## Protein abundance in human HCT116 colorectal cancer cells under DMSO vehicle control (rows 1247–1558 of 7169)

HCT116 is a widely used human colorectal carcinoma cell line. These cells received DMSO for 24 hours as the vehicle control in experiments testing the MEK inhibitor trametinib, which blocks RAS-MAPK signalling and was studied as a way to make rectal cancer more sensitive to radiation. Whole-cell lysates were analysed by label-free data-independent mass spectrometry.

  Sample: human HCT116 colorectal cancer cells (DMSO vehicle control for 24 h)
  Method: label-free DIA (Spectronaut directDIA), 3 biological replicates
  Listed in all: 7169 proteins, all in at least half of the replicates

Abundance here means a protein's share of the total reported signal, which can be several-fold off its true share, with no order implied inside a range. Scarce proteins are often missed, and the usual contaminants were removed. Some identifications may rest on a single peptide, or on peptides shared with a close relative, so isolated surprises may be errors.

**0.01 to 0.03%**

| gene | accession | name |
| --- | --- | --- |
| ABRACL | Q9P1F3 | Costars family protein ABRACL |
| ACACA | Q13085 | Acetyl-CoA carboxylase 1 |
| ACADM | P11310 | Medium-chain specific acyl-CoA dehydrogenase, mitochondrial |
| ACO1 | P21399 | Cytoplasmic aconitate hydratase |
| ACSF3 | Q4G176 | Malonate--CoA ligase ACSF3, mitochondrial |
| ACSL5 | Q9ULC5 | Long-chain-fatty-acid--CoA ligase 5 |
| AGPS | O00116 | Alkyldihydroxyacetonephosphate synthase, peroxisomal |
| AIP | O00170 | AH receptor-interacting protein |
| AKR1B15 | C9JRZ8 | Aldo-keto reductase family 1 member B15 |
| ALDH2 | P05091 | Aldehyde dehydrogenase, mitochondrial |
| ANAPC2 | Q9UJX6 | Anaphase-promoting complex subunit 2 |
| AP1B1 | Q10567 | AP-1 complex subunit beta-1 |
| AP1M2 | Q9Y6Q5 | AP-1 complex subunit mu-2 |
| AP2A2 | O94973 | AP-2 complex subunit alpha-2 |
| AP2B1 | P63010 | AP-2 complex subunit beta |
| ARF5 | P84085 | ADP-ribosylation factor 5 |
| ARHGAP18 | Q8N392 | Rho GTPase-activating protein 18 |
| ARL6IP5 | O75915 | PRA1 family protein 3 |
| ARPC1B | O15143 | Actin-related protein 2/3 complex subunit 1B |
| ARPC5L | Q9BPX5 | Actin-related protein 2/3 complex subunit 5-like protein |
| ATAD1 | Q8NBU5 | Outer mitochondrial transmembrane helix translocase |
| ATG3 | Q9NT62 | Ubiquitin-like-conjugating enzyme ATG3 |
| ATP5F1E/ATP5F1EP2 | P56381 | ATP synthase F(1) complex subunit epsilon, mitochondrial |
| ATP5ME | P56385 | ATP synthase F(0) complex subunit e, mitochondrial |
| ATP5MJ | P56378 | ATP synthase F(0) complex subunit j, mitochondrial |
| ATP6V0C | P27449 | V-type proton ATPase 16 kDa proteolipid subunit c |
| ATP6V1E1 | P36543 | V-type proton ATPase subunit E 1 |
| ATXN2L | Q8WWM7 | Ataxin-2-like protein |
| B4DLN1 | B4DLN1 | cDNA FLJ60124, highly similar to Mitochondrial dicarboxylate carrier |
| BAG6 | P46379 | Large proline-rich protein BAG6 |
| BOLA2 | Q9H3K6 | BolA-like protein 2 |
| CA2 | P00918 | Carbonic anhydrase 2 |
| CAMK2D | Q13557 | Calcium/calmodulin-dependent protein kinase type II subunit delta |
| CAPG | P40121 | Macrophage-capping protein |
| CAVIN1 | Q6NZI2 | Caveolae-associated protein 1 |
| CCNB1 | P14635 | G2/mitotic-specific cyclin-B1 |
| CD9 | P21926 | CD9 antigen |
| CDC123 | O75794 | Translation initiation factor eIF2 assembly protein |
| CDC27 | P30260 | Cell division cycle protein 27 homolog |
| CDC42 | P60953 | Cell division control protein 42 homolog |
| CDC5L | Q99459 | Cell division cycle 5-like protein |
| CDC73 | Q6P1J9 | Parafibromin |
| CIAPIN1 | Q6FI81 | Anamorsin |
| CNP | P09543 | 2',3'-cyclic-nucleotide 3'-phosphodiesterase |
| COPG2 | Q9UBF2 | Coatomer subunit gamma-2 |
| COPS3 | Q9UNS2 | COP9 signalosome complex subunit 3 |
| COX6C | P09669 | Cytochrome c oxidase subunit 6C |
| CPSF1 | Q10570 | Cleavage and polyadenylation specificity factor subunit 1 |
| CRABP2 | P29373 | Cellular retinoic acid-binding protein 2 |
| CTPS1 | P17812 | CTP synthase 1 |
| CTSZ | Q9UBR2 | Cathepsin Z |
| CTU1 | Q7Z7A3 | Cytoplasmic tRNA 2-thiolation protein 1 |
| CUTA | O60888 | Protein CutA |
| CYRIB | Q9NUQ9 | CYFIP-related Rac1 interactor B |
| DCBLD2 | Q96PD2 | Discoidin, CUB and LCCL domain-containing protein 2 |
| DDT | P30046 | D-dopachrome decarboxylase |
| DDX23 | Q9BUQ8 | Probable ATP-dependent RNA helicase DDX23 |
| DDX4 | Q9NQI0 | Probable ATP-dependent RNA helicase DDX4 |
| DECR1 | Q16698 | 2,4-dienoyl-CoA reductase [(3E)-enoyl-CoA-producing], mitochondrial |
| DHCR24 | Q15392 | Delta(24)-sterol reductase |
| DHFR | P00374 | Dihydrofolate reductase |
| DIAPH1 | O60610 | Protein diaphanous homolog 1 |
| DIS3 | Q9Y2L1 | Exosome complex exonuclease RRP44 |
| DNAAF5 | Q86Y56 | Dynein axonemal assembly factor 5 |
| DNAJA2 | O60884 | DnaJ homolog subfamily A member 2 |
| DNAJA3 | Q96EY1 | DnaJ homolog subfamily A member 3, mitochondrial |
| DNMT1 | P26358 | DNA (cytosine-5)-methyltransferase 1 |
| DOP1B | Q9Y3R5 | Protein DOP1B |
| DPY19L1 | A0A1B0GW05 | Probable C-mannosyltransferase DPY19L1 |
| DPYSL2 | A0A1C7CYX9 | Dihydropyrimidinase-related protein 2 |
| DSCC1 | Q9BVC3 | Sister chromatid cohesion protein DCC1 |
| DYNC1LI1 | Q9Y6G9 | Cytoplasmic dynein 1 light intermediate chain 1 |
| EBNA1BP2 | Q99848 | Probable rRNA-processing protein EBP2 |
| ECPAS | Q5VYK3 | Proteasome adapter and scaffold protein ECM29 |
| EDC4 | Q6P2E9 | Enhancer of mRNA-decapping protein 4 |
| EIF1AX | P47813 | Eukaryotic translation initiation factor 1A, X-chromosomal |
| EIF5 | P55010 | Eukaryotic translation initiation factor 5 |
| EMC6 | Q9BV81 | ER membrane protein complex subunit 6 |
| EPHX1 | P07099 | Epoxide hydrolase 1 |
| ERP44 | Q9BS26 | Endoplasmic reticulum resident protein 44 |
| ESRP1 | Q6NXG1 | Epithelial splicing regulatory protein 1 |
| ESYT2 | A0FGR8 | Extended synaptotagmin-2 |
| ETHE1 | O95571 | Persulfide dioxygenase ETHE1, mitochondrial |
| ETV5 | P41161 | ETS translocation variant 5 |
| EXOSC2 | Q13868 | Exosome complex component RRP4 |
| FAF1 | Q9UNN5 | FAS-associated factor 1 |
| FAF2 | Q96CS3 | FAS-associated factor 2 |
| FAM98A | Q8NCA5 | Protein FAM98A |
| FAT1 | Q14517 | Protocadherin Fat 1 |
| FKBP2 | P26885 | Peptidyl-prolyl cis-trans isomerase FKBP2 |
| FTSJ1 | Q9UET6 | tRNA (cytidine(32)/guanosine(34)-2'-O)-methyltransferase |
| FTSJ3 | Q8IY81 | pre-rRNA 2'-O-ribose RNA methyltransferase FTSJ3 |
| GALK1 | P51570 | Galactokinase |
| GCAT | O75600 | 2-amino-3-ketobutyrate coenzyme A ligase, mitochondrial |
| GCLC | P48506 | Glutamate--cysteine ligase catalytic subunit |
| GCLM | P48507 | Glutamate--cysteine ligase regulatory subunit |
| GEMIN4 | P57678 | Gem-associated protein 4 |
| GFM1 | Q96RP9 | Elongation factor G, mitochondrial |
| GLIPR1 | P48060 | Glioma pathogenesis-related protein 1 |
| GNAI3 | P08754 | Guanine nucleotide-binding protein G(i) subunit alpha-3 |
| GNG10 | P50151 | Guanine nucleotide-binding protein G(I)/G(S)/G(O) subunit gamma-10 |
| GNL1 | P36915 | Guanine nucleotide-binding protein-like 1 |
| GNL2 | Q13823 | Nucleolar GTP-binding protein 2 |
| GOLGA8IP/GOLGA8J/GOLGA8K/… | A6NC78 | Putative golgin subfamily A member 8I |
| GRHPR | Q9UBQ7 | Glyoxylate reductase/hydroxypyruvate reductase |
| GRPEL1 | Q9HAV7 | GrpE protein homolog 1, mitochondrial |
| GSDMD | P57764 | Gasdermin-D |
| GSPT1 | P15170 | Eukaryotic peptide chain release factor GTP-binding subunit ERF3A |
| GSS | P48637 | Glutathione synthetase |
| HDLBP | A0A024R4E5 | High density lipoprotein binding protein (Vigilin), isoform CRA_a |
| HECTD1 | Q9ULT8 | E3 ubiquitin-protein ligase HECTD1 |
| HLA-A | P04439 | HLA class I histocompatibility antigen, A alpha chain |
| HSPBP1 | Q9NZL4 | Hsp70-binding protein 1 |
| IDI1 | Q13907 | Isopentenyl-diphosphate Delta-isomerase 1 |
| IFIH1 | Q9BYX4 | Interferon-induced helicase C domain-containing protein 1 |
| IGBP1 | P78318 | Immunoglobulin-binding protein 1 |
| IMP3 | Q9NV31 | U3 small nucleolar ribonucleoprotein protein IMP3 |
| IPO4 | Q8TEX9 | Importin-4 |
| IPO9 | Q96P70 | Importin-9 |
| ITGA6 | P23229 | Integrin alpha-6 |
| ITPRID2 | P28290 | Protein ITPRID2 |
| KIFBP | Q96EK5 | KIF-binding protein |
| LANCL1 | O43813 | Glutathione S-transferase LANCL1 |
| LAP3 | P28838 | Cytosol aminopeptidase |
| LARGE2 | Q8N3Y3 | Xylosyl- and glucuronyltransferase LARGE2 |
| LARP6 | Q9BRS8 | La-related protein 6 |
| LIMA1 | Q9UHB6 | LIM domain and actin-binding protein 1 |
| LPCAT1 | Q8NF37 | Lysophosphatidylcholine acyltransferase 1 |
| LRRC47 | Q8N1G4 | Leucine-rich repeat-containing protein 47 |
| LRWD1 | Q9UFC0 | Leucine-rich repeat and WD repeat-containing protein 1 |
| LSG1 | Q9H089 | Large subunit GTPase 1 homolog |
| LSM7 | Q9UK45 | U6 snRNA-associated Sm-like protein LSm7 |
| LSR | Q86X29 | Lipolysis-stimulated lipoprotein receptor |
| LUC7L | Q9NQ29 | Putative RNA-binding protein Luc7-like 1 |
| MACF1 | Q9UPN3 | Microtubule-actin cross-linking factor 1, isoforms 1/2/3/4/5 |
| MACROH2A2 | Q9P0M6 | Core histone macro-H2A.2 |
| MAOB | P27338 | Amine oxidase [flavin-containing] B |
| MARCKS | P29966 | Myristoylated alanine-rich C-kinase substrate |
| MARCKSL1 | P49006 | MARCKS-related protein |
| MCMBP | Q9BTE3 | Mini-chromosome maintenance complex-binding protein |
| MCTS1 | Q9ULC4 | Malignant T-cell-amplified sequence 1 |
| MED12 | Q93074 | Mediator of RNA polymerase II transcription subunit 12 |
| MGRN1 | O60291 | E3 ubiquitin-protein ligase MGRN1 |
| MKI67 | P46013 | Proliferation marker protein Ki-67 |
| MMS19 | Q96T76 | MMS19 nucleotide excision repair protein homolog |
| MRPL1 | Q9BYD6 | Large ribosomal subunit protein uL1m |
| MRPL15 | Q9P015 | Large ribosomal subunit protein uL15m |
| MRPL19 | P49406 | Large ribosomal subunit protein bL19m |
| MRPL38 | Q96DV4 | Large ribosomal subunit protein mL38 |
| MRPL39 | Q9NYK5 | Large ribosomal subunit protein mL39 |
| MRPS15 | P82914 | Small ribosomal subunit protein uS15m |
| MRPS23 | Q9Y3D9 | Small ribosomal subunit protein mS23 |
| MRPS26 | Q9BYN8 | Small ribosomal subunit protein mS26 |
| MTA2 | O94776 | Metastasis-associated protein MTA2 |
| MTG1 | Q9BT17 | Mitochondrial ribosome-associated GTPase 1 |
| MTHFD2 | P13995 | Bifunctional methylenetetrahydrofolate dehydrogenase/cyclohydrolase, mitochondrial |
| MTM1 | Q13496 | Myotubularin |
| MVD | P53602 | Diphosphomevalonate decarboxylase |
| MYO6 | Q9UM54 | Unconventional myosin-VI |
| NAPRT | Q6XQN6 | Nicotinate phosphoribosyltransferase |
| NDUFA10 | O95299 | NADH dehydrogenase [ubiquinone] 1 alpha subcomplex subunit 10, mitochondrial |
| NDUFA4 | O00483 | Cytochrome c oxidase subunit NDUFA4 |
| NDUFB9 | Q9Y6M9 | NADH dehydrogenase [ubiquinone] 1 beta subcomplex subunit 9 |
| NDUFS7 | O75251 | NADH dehydrogenase [ubiquinone] iron-sulfur protein 7, mitochondrial |
| NDUFV1 | P49821 | NADH dehydrogenase [ubiquinone] flavoprotein 1, mitochondrial |
| NEDD8-MDP1 | E9PL57 | NEDD8-MDP1 readthrough |
| NIFK | Q9BYG3 | MKI67 FHA domain-interacting nucleolar phosphoprotein |
| NLE1 | Q9NVX2 | Notchless protein homolog 1 |
| NLRP2 | Q9NX02 | NACHT, LRR and PYD domains-containing protein 2 |
| NOB1 | Q9ULX3 | RNA-binding protein NOB1 |
| NOC2L | Q9Y3T9 | Nucleolar complex protein 2 homolog |
| NSFL1C | Q9UNZ2 | NSFL1 cofactor p47 |
| NUDCD1 | Q96RS6 | NudC domain-containing protein 1 |
| NUP155 | O75694 | Nuclear pore complex protein Nup155 |
| NUP54 | Q7Z3B4 | Nucleoporin p54 |
| NUP85 | Q9BW27 | Nuclear pore complex protein Nup85 |
| NUTF2 | P61970 | Nuclear transport factor 2 |
| NXN | Q6DKJ4 | Nucleoredoxin |
| OGDH | Q02218 | 2-oxoglutarate dehydrogenase complex component E1 |
| OSBP | P22059 | Oxysterol-binding protein 1 |
| OSBPL8 | Q9BZF1 | Oxysterol-binding protein-related protein 8 |
| PALLD | Q8WX93 | Palladin |
| PDCD6 | O75340 | Programmed cell death protein 6 |
| PDS5A | Q29RF7 | Sister chromatid cohesion protein PDS5 homolog A |
| PDXK | O00764 | Pyridoxal kinase |
| PFKM | P08237 | ATP-dependent 6-phosphofructokinase, muscle type |
| PGP | A6NDG6 | Glycerol-3-phosphate phosphatase |
| PGRMC1 | O00264 | Membrane-associated progesterone receptor component 1 |
| PGRMC2 | O15173 | Membrane-associated progesterone receptor component 2 |
| PITPNB | P48739 | Phosphatidylinositol transfer protein beta isoform |
| PLS1 | Q14651 | Plastin-1 |
| PLXNA2 | O75051 | Plexin-A2 |
| PMPCB | O75439 | Mitochondrial-processing peptidase subunit beta |
| PNO1 | Q9NRX1 | RNA-binding protein PNO1 |
| POLR1E | Q9GZS1 | DNA-directed RNA polymerase I subunit RPA49 |
| POLR2C | P19387 | DNA-directed RNA polymerase II subunit RPB3 |
| PPIL1 | Q9Y3C6 | Peptidyl-prolyl cis-trans isomerase-like 1 |
| PPME1 | Q9Y570 | Protein phosphatase methylesterase 1 |
| PPP1CB | P62140 | Serine/threonine-protein phosphatase PP1-beta catalytic subunit |
| PPP6R3 | Q5H9R7 | Serine/threonine-protein phosphatase 6 regulatory subunit 3 |
| PRPF31 | Q8WWY3 | U4/U6 small nuclear ribonucleoprotein Prp31 |
| PRPSAP2 | O60256 | Phosphoribosyl pyrophosphate synthase-associated protein 2 |
| PRRC1 | Q96M27 | Protein PRRC1 |
| PSMF1 | Q92530 | Proteasome inhibitor PI31 subunit |
| PSPH | P78330 | Phosphoserine phosphatase |
| PTK2 | Q05397 | Focal adhesion kinase 1 |
| PTK7 | Q13308 | Inactive tyrosine-protein kinase 7 |
| PUM3 | Q15397 | Pumilio homolog 3 |
| RAB35 | Q15286 | Ras-related protein Rab-35 |
| RAD23A | P54725 | UV excision repair protein RAD23 homolog A |
| RAI14 | Q9P0K7 | Ankycorbin |
| RAP1A | P62834 | Ras-related protein Rap-1A |
| RBM12 | Q9NTZ6 | RNA-binding protein 12 |
| RBM28 | Q9NW13 | RNA-binding protein 28 |
| RCN1 | Q15293 | Reticulocalbin-1 |
| RCN2 | Q14257 | Reticulocalbin-2 |
| RCOR1 | Q9UKL0 | REST corepressor 1 |
| RDH11 | Q8TC12 | Retinol dehydrogenase 11 |
| REEP5 | Q00765 | Receptor expression-enhancing protein 5 |
| RFC3 | P40938 | Replication factor C subunit 3 |
| RHEB | Q15382 | GTP-binding protein Rheb |
| RNPS1 | Q15287 | RNA-binding protein with serine-rich domain 1 |
| ROMO1 | P60602 | Reactive oxygen species modulator 1 |
| RPA2 | P15927 | Replication protein A 32 kDa subunit |
| RPIA | P49247 | Ribose-5-phosphate isomerase |
| RPL39/RPL39P5 | P62891 | Large ribosomal subunit protein eL39 |
| RPL7L1 | Q6DKI1 | Ribosomal protein uL30-like |
| RPS17 | P08708 | Small ribosomal subunit protein eS17 |
| RRBP1 | Q9P2E9 | Ribosome-binding protein 1 |
| RRM2B | Q7LG56 | Ribonucleoside-diphosphate reductase subunit M2 B |
| RRP1B | Q14684 | Ribosomal RNA processing protein 1 homolog B |
| RTCB | Q9Y3I0 | RNA-splicing ligase RtcB homolog |
| RTRAF | Q9Y224 | RNA transcription, translation and transport factor protein |
| SACS | Q9NZJ4 | Sacsin |
| SCD | O00767 | Stearoyl-CoA desaturase |
| SCRN1 | Q12765 | Secernin-1 |
| SEC23A | Q15436 | Protein transport protein Sec23A |
| SEC31A | O94979 | Protein transport protein Sec31A |
| SEC61A1 | P61619 | Protein transport protein Sec61 subunit alpha isoform 1 |
| SEPTIN11 | Q9NVA2 | Septin-11 |
| SERBP1 | Q8NC51 | SERPINE1 mRNA-binding protein 1 |
| SGTA | O43765 | Small glutamine-rich tetratricopeptide repeat-containing protein alpha |
| SH3GL1 | Q99961 | Endophilin-A2 |
| SHMT1 | P34896 | Serine hydroxymethyltransferase, cytosolic |
| SKIC8 | Q9GZS3 | Superkiller complex protein 8 |
| SLC12A2 | P55011 | Solute carrier family 12 member 2 |
| SLC35B2 | Q8TB61 | Adenosine 3'-phospho 5'-phosphosulfate transporter 1 |
| SMARCA5 | O60264 | SWI/SNF-related matrix-associated actin-dependent regulator of chromatin subfamily A member 5 |
| SMARCB1 | Q12824 | SWI/SNF-related matrix-associated actin-dependent regulator of chromatin subfamily B member 1 |
| SMC1A | Q14683 | Structural maintenance of chromosomes protein 1A |
| SMG1 | Q96Q15 | Serine/threonine-protein kinase SMG1 |
| SMU1 | Q2TAY7 | WD40 repeat-containing protein SMU1 |
| SNX9 | Q9Y5X1 | Sorting nexin-9 |
| SORD | Q00796 | Sorbitol dehydrogenase |
| SPTBN1 | Q01082 | Spectrin beta chain, non-erythrocytic 1 |
| SRP54 | P61011 | Signal recognition particle subunit SRP54 |
| SRRT | Q9BXP5 | Serrate RNA effector molecule homolog |
| SSR3 | Q9UNL2 | Translocon-associated protein subunit gamma |
| STAT1 | P42224 | Signal transducer and activator of transcription 1-alpha/beta |
| STK25 | O00506 | Serine/threonine-protein kinase 25 |
| SULT1A3/SULT1A4 | P0DMM9 | Sulfotransferase 1A3 |
| SUPT6H | Q7KZ85 | Transcription elongation factor SPT6 |
| SYNGR2 | O43760 | Synaptogyrin-2 |
| SYPL1 | Q16563 | Synaptophysin-like protein 1 |
| TAF15 | Q92804 | TATA-binding protein-associated factor 2N |
| TBCA | O75347 | Tubulin-specific chaperone A |
| TBCB | Q99426 | Tubulin-folding cofactor B |
| TBRG4 | Q969Z0 | FAST kinase domain-containing protein 4 |
| TCERG1 | O14776 | Transcription elongation regulator 1 |
| TES | Q9UGI8 | Testin |
| THG1L | Q9NWX6 | Probable tRNA(His) guanylyltransferase |
| THOP1 | P52888 | Thimet oligopeptidase |
| TIGAR | Q9NQ88 | Fructose-2,6-bisphosphatase TIGAR |
| TIMM50 | Q3ZCQ8 | Mitochondrial import inner membrane translocase subunit TIM50 |
| TJP1 | Q07157 | Tight junction protein 1 |
| TM9SF4 | Q92544 | Transmembrane 9 superfamily member 4 |
| TMCO1 | Q9UM00 | Calcium load-activated calcium channel |
| TMEM141 | Q96I45 | Transmembrane protein 141 |
| TMEM167A | Q8TBQ9 | Protein kish-A |
| TMEM30A | Q9NV96 | Cell cycle control protein 50A |
| TMPRSS11D | O60235 | Transmembrane protease serine 11D |
| TRNAU1AP | Q9NX07 | tRNA selenocysteine 1-associated protein 1 |
| TSPO | P30536 | Translocator protein |
| TUBG1 | P23258 | Tubulin gamma-1 chain |
| TXNRD1 | Q16881 | Thioredoxin reductase 1, cytoplasmic |
| TYMS | P04818 | Thymidylate synthase |
| UBE2G1 | P62253 | Ubiquitin-conjugating enzyme E2 G1 |
| UBE2Z | Q9H832 | Ubiquitin-conjugating enzyme E2 Z |
| UBTF | P17480 | Nucleolar transcription factor 1 |
| UFM1 | P61960 | Ubiquitin-fold modifier 1 |
| UHRF1 | Q96T88 | E3 ubiquitin-protein ligase UHRF1 |
| USP11 | G5E9A6 | Ubiquitin carboxyl-terminal hydrolase |
| USP7 | Q93009 | Ubiquitin carboxyl-terminal hydrolase 7 |
| USP9X | Q93008 | Ubiquitin carboxyl-terminal hydrolase 9X |
| UTP3 | Q9NQZ2 | Something about silencing protein 10 |
| UTP6 | Q9NYH9 | U3 small nucleolar RNA-associated protein 6 homolog |
| VAMP2 | P63027 | Vesicle-associated membrane protein 2 |
| VBP1 | P61758 | Prefoldin subunit 3 |
| VMA21 | Q3ZAQ7 | Vacuolar ATPase assembly integral membrane protein VMA21 |
| VPS26C | O14972 | Vacuolar protein sorting-associated protein 26C |
| WDR3 | Q9UNX4 | WD repeat-containing protein 3 |
| WDR82 | Q6UXN9 | WD repeat-containing protein 82 |
| WDR97 | A6NE52 | WD repeat-containing protein 97 |
| XPO7 | Q9UIA9 | Exportin-7 |
| ZNF207 | O43670 | BUB3-interacting and GLEBS motif-containing protein ZNF207 |

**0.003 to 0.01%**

| gene name | accession | protein name |
| --- | --- | --- |
| AIMP2 | Q13155 | Aminoacyl tRNA synthase complex-interacting multifunctional protein 2 |
| CCDC83 | Q8IWF9 | Coiled-coil domain-containing protein 83 |
| CTSB | P07858 | Cathepsin B |
| FMR1 | Q06787 | Fragile X messenger ribonucleoprotein 1 |
| NRDC | O43847 | Nardilysin |
| SEC24B | O95487 | Protein transport protein Sec24B |
| ZC3H14 | Q6PJT7 | Zinc finger CCCH domain-containing protein 14 |